CELE_Y71F9AL.9 (CUE domain-containing protein), Caenorhabditis elegans [Q9N4I3]

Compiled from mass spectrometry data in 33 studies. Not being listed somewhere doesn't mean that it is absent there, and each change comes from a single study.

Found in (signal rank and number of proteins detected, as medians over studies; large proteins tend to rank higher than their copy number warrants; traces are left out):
• intestine: rank 160 of 2100 (1 study)
• whole organism: rank 270 of 4100 (6 studies, 190 to 600)
• adult worm: rank 270 of 2100 (1 study)
• whole body: rank 350 of 3300 (8 studies, middle half 270 to 540)
• larva: rank 360 of 3300 (1 study)
• whole animal: rank 440 of 4700 (4 studies, 290 to 550)
• gonad: rank 360 of 2500 (1 study)
• L4 larva: rank 340 of 1700 (1 study)
• dauer larva: rank 560 of 3100 (1 study)
• embryo: rank 440 of 1900 (1 study)
• germline: rank 280 of 720 (1 study)
• whole body (Caenorhabditis elegans with Salmonella enterica): rank 190 of 320 (1 study)
• young adult: rank 600 of 3000 (4 studies, 490 to 1100)
• whole worm: rank 580 of 1400 (1 study)

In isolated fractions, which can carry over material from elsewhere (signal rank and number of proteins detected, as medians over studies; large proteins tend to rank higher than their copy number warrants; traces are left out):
• larva, soluble fraction: rank 200 of 790 (1 study)
• whole-animal lysate, soluble fraction: rank 480 of 4000 (1 study)
• whole animal, polysomes: rank 430 of 2900 (1 study)
• whole-animal lysate, insoluble fraction: rank 620 of 2700 (1 study)

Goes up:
• added Sip1 vs no added chaperone — soluble fraction of lysate from non-synchronized hsp-17 deletion Caenorhabditis elegans heated at 37 °C — 1.5× (n=4)
• added Hsp16.2 vs no added chaperone — insoluble fraction of lysate from non-synchronized hsp-17 deletion Caenorhabditis elegans heated at 37 °C — 2.6× (n=4)
• day 5 vs day 1 of adulthood, wild type — whole adult C. elegans worms — 1.5× (n=4)

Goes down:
• adult day 10 vs adult day 1 — single whole adult Caenorhabditis elegans worms — 2.6× (n=10)
• adult day 5 vs adult day 1 — single whole adult Caenorhabditis elegans worms — 1.5× (n=11)
• adult day 10 vs adult day 5 — single whole adult Caenorhabditis elegans worms — 1.8× (n=10)
• day 6 vs day 0, wild type — insoluble protein aggregates from Caenorhabditis elegans — 1.9× (n=3)
• added Sip1 vs no added chaperone — insoluble fraction of lysate from non-synchronized hsp-17 deletion Caenorhabditis elegans heated at 37 °C — 2.3× (n=4)
• adult day 12 vs adult day 2, both control RNAi — whole adult Caenorhabditis elegans worms fed E. coli HT115 — 2.8× (n=5)

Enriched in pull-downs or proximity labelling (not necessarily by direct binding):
• unmodified C RNA bait vs beads only — streptavidin bead pull-downs from gravid adult Caenorhabditis elegans lysate — 6.5× (n=3)

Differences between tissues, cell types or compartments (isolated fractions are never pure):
• gonad vs intestine, single-worm tissue — Caenorhabditis elegans — 3.6× lower (n=6)
• gonad vs intestine, tissue pooled from five worms — Caenorhabditis elegans — 4.1× lower (n=4)
• gonad vs intestine — Caenorhabditis elegans — 5.3× lower (n=3)